Title: Protein content of rat DMBA-induced mammary tumour primary cells grown as 2D monolayers (1 to 232 of 6523)

Female Wistar rats received a single dose of the carcinogen 7,12-dimethylbenz(a)anthracene (DMBA), which induces mammary tumours. A tumour was removed after about six months and enzymatically dissociated. The resulting mixed primary cells were expanded for many passages in serum-containing medium. These flat monolayer cultures serve as the reference for spheroids formed from the same cells, which build their own collagen-rich matrix.

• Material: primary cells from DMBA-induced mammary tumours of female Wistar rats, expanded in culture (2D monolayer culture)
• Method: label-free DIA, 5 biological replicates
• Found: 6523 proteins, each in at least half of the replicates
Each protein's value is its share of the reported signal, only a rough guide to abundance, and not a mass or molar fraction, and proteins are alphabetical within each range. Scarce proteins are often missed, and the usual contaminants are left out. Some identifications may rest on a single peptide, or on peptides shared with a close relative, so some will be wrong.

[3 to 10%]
S100a4.

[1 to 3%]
Actb/Actg1; Eef1a1; Gapdh; Pkm; S100a6.

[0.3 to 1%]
AABR07025010.1; Ahnak; Anxa2; Calr; Crabp1; Eef1a2/Eef1a1; Eef2; Eno1; Eno2; Hsp90aa1; Hsp90b1; Hspa1a/Hspa1b/Hspa1l/…; Hspa5; Hspa8; Ldha; Lgals1; LOC100362738; Mif; Nme2; Pfn1; Pgam1; Pgk1.
Ppia; Prdx1; Tagln2; Tuba1a/Tuba4a/Tuba3a/…; Tubb5/Tubb4b; Txn; Uba52/Ubb/Ubc/…; Ywhae.

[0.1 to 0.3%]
AC094647.1; Acad11; Actg2/Acta1/Actc1/…; Akr1b1; Akr1b10; Akr1e2; Aldoa; Anxa1; Anxa5; Anxa6; Arf5; Arhgdia; Atp5f1b; B2m; Cald1; Calm2/Calml3/Calm1/…; Calu; Canx; Cap1; Cdc42; Cfl1; Cndp2; Crip1.
Ddt; Dstn; Eef1d; Eef1g; Eif4a2; Eif5a; Eno3; Fabp5; Fkbp10; Fkbp1a; Fkbp9; G6pdx; Glud1; Got2; Grn; Gsn; H1-4; Hmgb1; Hsp90ab1; Hspb1; Hspd1; Hspe1; Kpnb1.
Lgals3; Lmna; Mdh2; Mgst2; Msn/Ezr; Myh9; Myl6; Nup85; RT1 class I histocompatibility antigen, AA alpha chain (P16391); P4hb; Pdia3; Pdia6; Pebp1; Ppib; Prdx2; Prdx4; Prdx5; Prdx6; Psap; Psmb9; Ptges3; Ptma; Rab14.
Rab1A; Ran; Rap1b/Rap1a; Rcn1; Rhoa/Rhob; Rlc-a; Rpl14; Rpl19; Rpl35; Rplp1; Rplp2; Rps12; Rps14; Rps18; Rps20; Rps21; Rps25; Rps5; Rpsa; S100a10; S100a11; Serpinb1a; Serpinh1.
Slc25a3; Slc25a4/Slc25a5; Sod1; Sod2; Thy1; Tkt; Tmsb10; Tmsb4x; Tpi1; Tpm2/Tpm4; Tpm3/Tpm2/Tpm4/…; Tubb3; Vcp; Ywhag; Ywhaz.

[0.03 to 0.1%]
Actn4; Akr1a1; Aldh9a1; Anp32b; Aprt; Atp1a1; Atp1b3; Atp5f1a; Capg; Cav1; Cavin1; Cbr1; Cct2; Cct3; Cct5; Cdv3; Ckap4; Clic1; Cnpy2; Ctsb; Cul1.
Cyb5r3; Dync1h1; Eef1b2; Eif4a1; Ero1a; Fkbp2; Flna; Fscn1; Gdi2; Gpi; Gstp1; Hm13; Hspa4; Hspa9; ifitm3; Isg15; Krt8/Krt4; Lamp1; Lasp1; LOC100360439; Lrrc59.
Mdh1; Park7; Pdia4; Pdxk; Pgd; Prdx3; Psip1; Psme2/Psme1; Rab11b/Rab11a; Rac1; Rack1; Rcn3; Rpl10a; Rpl12; Rpl13; Rpl18; Rpl21; Rpl22; Rpl23; Rpl26; Rpl28.
Rpl3; Rpl31; Rpl5; Rpl7a; Rpl8; Rplp0; Rps17; Rps28; Rps3a; Rsl1d1; RT1-Aw2; Rtn4; Sec61b; Sh3bgrl3; Sncg; Tbca; Tmx1; Tpt1; Tubb4a; Tubb4b; Uap1.
Uba1; Ube2n; Wdr1; Ybx1; Ywhaq.

The calcium-binding proteins S100-A4 and S100-A6 and galectin-1 rank beside glycolytic enzymes, cytoskeletal actin and ER chaperones. S100-A4 is a common fibroblast and mesenchymal marker, so the long-passaged population may be largely mesenchymal rather than purely epithelial tumour cells. Cellular retinoic acid-binding protein 1 is also unusually prominent. The five replicates appear to be cultures of cells from a single tumour, not samples from five animals.